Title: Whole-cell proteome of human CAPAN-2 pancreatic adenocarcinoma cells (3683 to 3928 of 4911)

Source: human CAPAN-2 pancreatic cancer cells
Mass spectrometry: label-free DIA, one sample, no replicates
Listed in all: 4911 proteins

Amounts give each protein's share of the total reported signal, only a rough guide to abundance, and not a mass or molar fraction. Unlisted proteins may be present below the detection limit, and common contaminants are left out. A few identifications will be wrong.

3683. EHHADH, Peroxisomal bifunctional enzyme | 6.5 ppm
3684. SCAF11, Protein SCAF11 | 6.5 ppm
3685. AMPD2, AMP deaminase 2 | 6.5 ppm
3686. INPP5K, Inositol polyphosphate 5-phosphatase K | 6.5 ppm
3687. ATR, Serine/threonine-protein kinase ATR | 6.5 ppm
3688. P2RX4, P2X purinoceptor 4 | 6.4 ppm
3689. MMS19, MMS19 nucleotide excision repair protein homolog | 6.4 ppm
3690. MYEF2, Myelin expression factor 2 | 6.4 ppm
3691. PIK3R4, Phosphoinositide 3-kinase regulatory subunit 4 | 6.4 ppm
3692. PAFAH2, Platelet-activating factor acetylhydrolase 2, cytoplasmic | 6.4 ppm
3693. MRPL43, Large ribosomal subunit protein mL43 | 6.4 ppm
3694. UTP3, Something about silencing protein 10 | 6.4 ppm
3695. GULP1, PTB domain-containing engulfment adapter protein 1 | 6.4 ppm
3696. CHMP7, Charged multivesicular body protein 7 | 6.4 ppm
3697. CD40, Tumor necrosis factor receptor superfamily member 5 | 6.4 ppm
3698. DPY19L1, Protein C-mannosyl-transferase DPY19L1 | 6.4 ppm
3699. MGLL, Monoglyceride lipase | 6.4 ppm
3700. CSNK1G3, Casein kinase I isoform gamma-3 | 6.4 ppm
3701. CYP4F2, Cytochrome P450 4F2 | 6.4 ppm
3702. JUND, Transcription factor JunD | 6.4 ppm
3703. NUDT3, Diphosphoinositol polyphosphate phosphohydrolase 1 | 6.4 ppm
3704. PARD3, Partitioning defective 3 homolog | 6.4 ppm
3705. TMEM9B, Transmembrane protein 9B | 6.4 ppm
3706. NTMT1, N-terminal Xaa-Pro-Lys N-methyltransferase 1 | 6.4 ppm
3707. SNUPN, Snurportin-1 | 6.3 ppm
3708. PARP9, Protein mono-ADP-ribosyltransferase PARP9 | 6.3 ppm
3709. MED1, Mediator of RNA polymerase II transcription subunit 1 | 6.3 ppm
3710. MMP14, Matrix metalloproteinase-14 | 6.3 ppm
3711. NPEPL1, Probable aminopeptidase NPEPL1 | 6.3 ppm
3712. IKBKG, NF-kappa-B essential modulator | 6.3 ppm
3713. POLR1E, DNA-directed RNA polymerase I subunit RPA49 | 6.3 ppm
3714. ELAC2, Zinc phosphodiesterase ELAC protein 2 | 6.3 ppm
3715. SHCBP1, SHC SH2 domain-binding protein 1 | 6.3 ppm
3716. DDX49, Probable ATP-dependent RNA helicase DDX49 | 6.3 ppm
3717. RWDD1, RWD domain-containing protein 1 | 6.3 ppm
3718. TMEM87B, Transmembrane protein 87B | 6.3 ppm
3719. IRF2BPL, Probable E3 ubiquitin-protein ligase IRF2BPL | 6.3 ppm
3720. STARD10, START domain-containing protein 10 | 6.2 ppm
3721. STRIP1, Striatin-interacting protein 1 | 6.2 ppm
3722. DNPH1, 5-hydroxymethyl-dUMP N-hydrolase | 6.2 ppm
3723. TBC1D23, TBC1 domain family member 23 | 6.2 ppm
3724. TMPRSS4, Transmembrane protease serine 4 | 6.2 ppm
3725. HLA-E, HLA class I histocompatibility antigen, alpha chain E | 6.2 ppm
3726. SAP130, Histone deacetylase complex subunit SAP130 | 6.2 ppm
3727. RAPH1, Ras-associated and pleckstrin homology domains-containing protein 1 | 6.2 ppm
3728. MSH3, DNA mismatch repair protein Msh3 | 6.2 ppm
3729. HMGN5, High mobility group nucleosome-binding domain-containing protein 5 | 6.2 ppm
3730. MICALL1, MICAL-like protein 1 | 6.2 ppm
3731. SGPP1, Sphingosine-1-phosphate phosphatase 1 | 6.2 ppm
3732. PRNP, Major prion protein | 6.2 ppm
3733. GSTT1, Glutathione S-transferase theta-1 | 6.2 ppm
3734. QSOX2, Sulfhydryl oxidase 2 | 6.1 ppm
3735. HS1BP3, HCLS1-binding protein 3 | 6.1 ppm
3736. MVK, Mevalonate kinase | 6.1 ppm
3737. GALNT1, Polypeptide N-acetylgalactosaminyltransferase 1 | 6.1 ppm
3738. LPCAT4, Lysophospholipid acyltransferase LPCAT4 | 6.1 ppm
3739. GALK1, Galactokinase | 6.1 ppm
3740. CYB561, Transmembrane ascorbate-dependent reductase CYB561 | 6.1 ppm
3741. FOSL2, Fos-related antigen 2 | 6.1 ppm
3742. VPS16, Vacuolar protein sorting-associated protein 16 homolog | 6.1 ppm
3743. GSTZ1, Maleylacetoacetate isomerase | 6 ppm
3744. TMLHE, Trimethyllysine dioxygenase, mitochondrial | 6 ppm
3745. FKBP11, Peptidyl-prolyl cis-trans isomerase FKBP11 | 6 ppm
3746. DNAJA4, DnaJ homolog subfamily A member 4 | 6 ppm
3747. NOP10, H/ACA ribonucleoprotein complex subunit 3 | 6 ppm
3748. PAAF1, Proteasomal ATPase-associated factor 1 | 6 ppm
3749. OAS2, 2'-5'-oligoadenylate synthase 2 | 6 ppm
3750. EGLN1, Egl nine homolog 1 | 6 ppm
3751. PBXIP1, Pre-B-cell leukemia transcription factor-interacting protein 1 | 6 ppm
3752. ARHGAP32, Rho GTPase-activating protein 32 | 6 ppm
3753. FAM98A, Protein FAM98A | 6 ppm
3754. NR2F2, COUP transcription factor 2 | 6 ppm
3755. CD82, CD82 antigen | 6 ppm
3756. CARD19, Caspase recruitment domain-containing protein 19 | 6 ppm
3757. ATG4B, Cysteine protease ATG4B | 6 ppm
3758. ZNF346, Zinc finger protein 346 | 6 ppm
3759. KPNA1, Importin subunit alpha-5 | 6 ppm
3760. RANBP9, Ran-binding protein 9 | 6 ppm
3761. CHD1L, Chromodomain-helicase-DNA-binding protein 1-like | 5.9 ppm
3762. INTS3, Integrator complex subunit 3 | 5.9 ppm
3763. PLPP2, Phospholipid phosphatase 2 | 5.9 ppm
3764. WDR89, WD repeat-containing protein 89 | 5.9 ppm
3765. BCL2L1, Bcl-2-like protein 1 | 5.9 ppm
3766. RICTOR, Rapamycin-insensitive companion of mTOR | 5.9 ppm
3767. CCZ1, Vacuolar fusion protein CCZ1 homolog | 5.9 ppm
3768. ICAM1, Intercellular adhesion molecule 1 | 5.9 ppm
3769. RAB31, Ras-related protein Rab-31 | 5.9 ppm
3770. SCAF4, SR-related and CTD-associated factor 4 | 5.9 ppm
3771. ERI1, 3'-5' exoribonuclease 1 | 5.9 ppm
3772. SLAIN2, SLAIN motif-containing protein 2 | 5.9 ppm
3773. FLAD1, FAD synthase | 5.9 ppm
3774. COMMD8, COMM domain-containing protein 8 | 5.9 ppm
3775. UBE3A, Ubiquitin-protein ligase E3A | 5.8 ppm
3776. SUZ12, Polycomb protein SUZ12 | 5.8 ppm
3777. GLA, Alpha-galactosidase A | 5.8 ppm
3778. MAPKAPK2, MAP kinase-activated protein kinase 2 | 5.8 ppm
3779. GTF2A1, Transcription initiation factor IIA subunit 1 | 5.8 ppm
3780. SPOUT1, 28S rRNA (uridine-N(3))-methyltransferase | 5.8 ppm
3781. KIAA2013, Uncharacterized protein KIAA2013 | 5.8 ppm
3782. BSDC1, BSD domain-containing protein 1 | 5.8 ppm
3783. MAFG, Transcription factor MafG | 5.8 ppm
3784. DENND4C, DENN domain-containing protein 4C | 5.8 ppm
3785. VPS11, Vacuolar protein sorting-associated protein 11 homolog | 5.8 ppm
3786. TMEM263, Transmembrane protein 263 | 5.8 ppm
3787. TSSC4, U5 small nuclear ribonucleoprotein TSSC4 | 5.7 ppm
3788. MACC1, Metastasis-associated in colon cancer protein 1 | 5.7 ppm
3789. DRAP1, Dr1-associated corepressor | 5.7 ppm
3790. YME1L1, ATP-dependent zinc metalloprotease YME1L1 | 5.7 ppm
3791. CYP20A1, Cytochrome P450 20A1 | 5.7 ppm
3792. ZMAT2, Zinc finger matrin-type protein 2 | 5.7 ppm
3793. RAC2, Ras-related C3 botulinum toxin substrate 2 | 5.7 ppm
3794. BICD2, Protein bicaudal D homolog 2 | 5.7 ppm
3795. MRFAP1, MORF4 family-associated protein 1 | 5.7 ppm
3796. SURF1, Surfeit locus protein 1 | 5.7 ppm
3797. GYS1, Glycogen [starch] synthase, muscle | 5.7 ppm
3798. COMMD9, COMM domain-containing protein 9 | 5.7 ppm
3799. RIOX2, Ribosomal oxygenase 2 | 5.7 ppm
3800. SIRT3, NAD-dependent protein deacetylase sirtuin-3, mitochondrial | 5.7 ppm
3801. CNN3, Calponin-3 | 5.7 ppm
3802. UBE2R2, Ubiquitin-conjugating enzyme E2 R2 | 5.7 ppm
3803. DNAJC1, DnaJ homolog subfamily C member 1 | 5.6 ppm
3804. MCRIP1, Mapk-regulated corepressor-interacting protein 1 | 5.6 ppm
3805. C1GALT1, Glycoprotein-N-acetylgalactosamine 3-beta-galactosyltransferase 1 | 5.6 ppm
3806. PPIP5K2, Inositol hexakisphosphate and diphosphoinositol-pentakisphosphate kinase 2 | 5.6 ppm
3807. PREPL, Prolyl endopeptidase-like | 5.6 ppm
3808. RAB22A, Ras-related protein Rab-22A | 5.6 ppm
3809. PPHLN1, Periphilin-1 | 5.6 ppm
3810. CORO7, Coronin-7 | 5.6 ppm
3811. ISCA2, Iron-sulfur cluster assembly 2 homolog, mitochondrial | 5.6 ppm
3812. HSDL1, Inactive hydroxysteroid dehydrogenase-like protein 1 | 5.6 ppm
3813. STAU2, Double-stranded RNA-binding protein Staufen homolog 2 | 5.6 ppm
3814. RCN3, Reticulocalbin-3 | 5.6 ppm
3815. MLLT1, Protein ENL | 5.6 ppm
3816. DLGAP5, Disks large-associated protein 5 | 5.5 ppm
3817. WRNIP1, ATPase WRNIP1 | 5.5 ppm
3818. NOM1, Nucleolar MIF4G domain-containing protein 1 | 5.5 ppm
3819. OTULIN, Ubiquitin thioesterase otulin | 5.5 ppm
3820. EDC3, Enhancer of mRNA-decapping protein 3 | 5.5 ppm
3821. BIRC6, Dual E2 ubiquitin-conjugating enzyme/E3 ubiquitin-protein ligase BIRC6 | 5.5 ppm
3822. ORMDL3, ORM1-like protein 3 | 5.5 ppm
3823. BUD23, 18S rRNA (guanine-N(7))-methyltransferase | 5.4 ppm
3824. DYNLT3, Dynein light chain Tctex-type 3 | 5.4 ppm
3825. PPCDC, Phosphopantothenoylcysteine decarboxylase | 5.4 ppm
3826. RBM19, Probable RNA-binding protein 19 | 5.4 ppm
3827. TUFT1, Tuftelin | 5.4 ppm
3828. SPAG7, Sperm-associated antigen 7 | 5.4 ppm
3829. MIDEAS, Mitotic deacetylase-associated SANT domain protein | 5.4 ppm
3830. FBXO2, F-box only protein 2 | 5.4 ppm
3831. NOL7, U3 small nucleolar RNA-associated protein NOL7 | 5.4 ppm
3832. ABCB10, ATP-binding cassette sub-family B member 10, mitochondrial | 5.4 ppm
3833. NF2, Merlin | 5.4 ppm
3834. UXS1, UDP-glucuronic acid decarboxylase 1 | 5.4 ppm
3835. CD109, CD109 antigen | 5.4 ppm
3836. GTPBP6, Putative GTP-binding protein 6 | 5.3 ppm
3837. BRD2, Bromodomain-containing protein 2 | 5.3 ppm
3838. TSPAN13, Tetraspanin-13 | 5.3 ppm
3839. TBC1D10B, TBC1 domain family member 10B | 5.3 ppm
3840. EPB41L3, Band 4.1-like protein 3 | 5.3 ppm
3841. EHD2, EH domain-containing protein 2 | 5.3 ppm
3842. NFU1, NFU1 iron-sulfur cluster scaffold homolog, mitochondrial | 5.3 ppm
3843. H3-3A, Histone H3.3 | 5.3 ppm
3844. PDK3, [Pyruvate dehydrogenase (acetyl-transferring)] kinase isozyme 3, mitochondrial | 5.3 ppm
3845. CASC3, Protein CASC3 | 5.3 ppm
3846. MT-CO3, Cytochrome c oxidase subunit 3 | 5.3 ppm
3847. GTF3C3, General transcription factor 3C polypeptide 3 | 5.3 ppm
3848. ARFRP1, ADP-ribosylation factor-related protein 1 | 5.3 ppm
3849. SOAT1, Sterol O-acyltransferase 1 | 5.3 ppm
3850. VPS26C, Vacuolar protein sorting-associated protein 26C | 5.3 ppm
3851. PSMG4, Proteasome assembly chaperone 4 | 5.2 ppm
3852. SELENOF, Selenoprotein F | 5.2 ppm
3853. RAB34, Ras-related protein Rab-34 | 5.2 ppm
3854. MAN1B1, Endoplasmic reticulum mannosyl-oligosaccharide 1,2-alpha-mannosidase | 5.2 ppm
3855. STEAP3, Metalloreductase STEAP3 | 5.2 ppm
3856. ABCD1, ATP-binding cassette sub-family D member 1 | 5.2 ppm
3857. KDM2A, Lysine-specific demethylase 2A | 5.2 ppm
3858. NEU1, Sialidase-1 | 5.2 ppm
3859. AGA, N(4)-(beta-N-acetylglucosaminyl)-L-asparaginase | 5.2 ppm
3860. CARMIL1, F-actin-uncapping protein LRRC16A | 5.2 ppm
3861. HMMR, Hyaluronan mediated motility receptor | 5.1 ppm
3862. GNB1L, Guanine nucleotide-binding protein subunit beta-like protein 1 | 5.1 ppm
3863. METTL14, N(6)-adenosine-methyltransferase non-catalytic subunit METTL14 | 5.1 ppm
3864. NME7, Nucleoside diphosphate kinase homolog 7 | 5.1 ppm
3865. SRGAP2, SLIT-ROBO Rho GTPase-activating protein 2 | 5.1 ppm
3866. MBD2, Methyl-CpG-binding domain protein 2 | 5.1 ppm
3867. GLTP, Glycolipid transfer protein | 5.1 ppm
3868. UBE2Q1, Ubiquitin-conjugating enzyme E2 Q1 | 5.1 ppm
3869. CDK5, Cyclin-dependent kinase 5 | 5.1 ppm
3870. MRPL41, Large ribosomal subunit protein mL41 | 5.1 ppm
3871. THG1L, Probable tRNA(His) guanylyltransferase | 5.1 ppm
3872. NCOR1, Nuclear receptor corepressor 1 | 5.1 ppm
3873. NIPBL, Nipped-B-like protein | 5 ppm
3874. DEGS1, Sphingolipid delta(4)-desaturase DES1 | 5 ppm
3875. ARHGAP27, Rho GTPase-activating protein 27 | 5 ppm
3876. KEAP1, Kelch-like ECH-associated protein 1 | 5 ppm
3877. MFSD6, Major facilitator superfamily domain-containing protein 6 | 5 ppm
3878. PLAUR, Urokinase plasminogen activator surface receptor | 5 ppm
3879. PAPSS2, Bifunctional 3'-phosphoadenosine 5'-phosphosulfate synthase 2 | 5 ppm
3880. DNMBP, Dynamin-binding protein | 5 ppm
3881. NMNAT1, Nicotinamide/nicotinic acid mononucleotide adenylyltransferase 1 | 5 ppm
3882. SLC25A15, Mitochondrial ornithine transporter 1 | 5 ppm
3883. SFT2D2, Vesicle transport protein SFT2B | 5 ppm
3884. ASAP2, Arf-GAP with SH3 domain, ANK repeat and PH domain-containing protein 2 | 5 ppm
3885. LMBRD2, G-protein coupled receptor-associated protein LMBRD2 | 5 ppm
3886. HDAC6, Protein deacetylase HDAC6 | 5 ppm
3887. TSC22D4, TSC22 domain family protein 4 | 5 ppm
3888. VPS33A, Vacuolar protein sorting-associated protein 33A | 5 ppm
3889. DDX54, ATP-dependent RNA helicase DDX54 | 5 ppm
3890. INPP1, Inositol polyphosphate 1-phosphatase | 5 ppm
3891. DDX20, Probable ATP-dependent RNA helicase DDX20 | 5 ppm
3892. MAGED2, Melanoma-associated antigen D2 | 4.9 ppm
3893. NSA2, Ribosome biogenesis protein NSA2 homolog | 4.9 ppm
3894. MAN2C1, Alpha-mannosidase 2C1 | 4.9 ppm
3895. SRFBP1, Serum response factor-binding protein 1 | 4.9 ppm
3896. RAB3D, Ras-related protein Rab-3D | 4.9 ppm
3897. LANCL2, LanC-like protein 2 | 4.9 ppm
3898. AMIGO2, Amphoterin-induced protein 2 | 4.9 ppm
3899. CHD2, Chromodomain-helicase-DNA-binding protein 2 | 4.9 ppm
3900. HMCES, Abasic site processing protein HMCES | 4.9 ppm
3901. ASF1A, Histone chaperone ASF1A | 4.9 ppm
3902. UBE4B, Ubiquitin conjugation factor E4 B | 4.9 ppm
3903. PLCD3, 1-phosphatidylinositol 4,5-bisphosphate phosphodiesterase delta-3 | 4.8 ppm
3904. JUNB, Transcription factor JunB | 4.8 ppm
3905. LGALS9B, Galectin-9B | 4.8 ppm
3906. PGPEP1, Pyroglutamyl-peptidase 1 | 4.8 ppm
3907. FADS2, Acyl-CoA 6-desaturase | 4.8 ppm
3908. PATJ, InaD-like protein | 4.8 ppm
3909. ACADS, Short-chain specific acyl-CoA dehydrogenase, mitochondrial | 4.8 ppm
3910. MAPKAPK3, MAP kinase-activated protein kinase 3 | 4.8 ppm
3911. OARD1, ADP-ribose glycohydrolase OARD1 | 4.8 ppm
3912. CEP41, Centrosomal protein of 41 kDa | 4.8 ppm
3913. FN3K, Fructosamine-3-kinase | 4.8 ppm
3914. ATG16L1, Autophagy-related protein 16-1 | 4.8 ppm
3915. CIT, Citron Rho-interacting kinase | 4.8 ppm
3916. PCLAF, PCNA-associated factor | 4.8 ppm
3917. PLCG2, 1-phosphatidylinositol 4,5-bisphosphate phosphodiesterase gamma-2 | 4.8 ppm
3918. EARS2, Nondiscriminating glutamyl-tRNA synthetase EARS2, mitochondrial | 4.8 ppm
3919. CADM1, Cell adhesion molecule 1 | 4.8 ppm
3920. LSM12, Protein LSM12 | 4.8 ppm
3921. MIPEP, Mitochondrial intermediate peptidase | 4.8 ppm
3922. GATD1, Glutamine amidotransferase-like class 1 domain-containing protein 1 | 4.8 ppm
3923. TERF2, Telomeric repeat-binding factor 2 | 4.8 ppm
3924. GOLM2, Protein GOLM2 | 4.8 ppm
3925. LMCD1, LIM and cysteine-rich domains protein 1 | 4.8 ppm
3926. SLC38A10, Solute carrier family 38 member 10 | 4.8 ppm
3927. BNIP3L, BCL2/adenovirus E1B 19 kDa protein-interacting protein 3-like | 4.8 ppm
3928. TELO2, Telomere length regulation protein TEL2 homolog | 4.8 ppm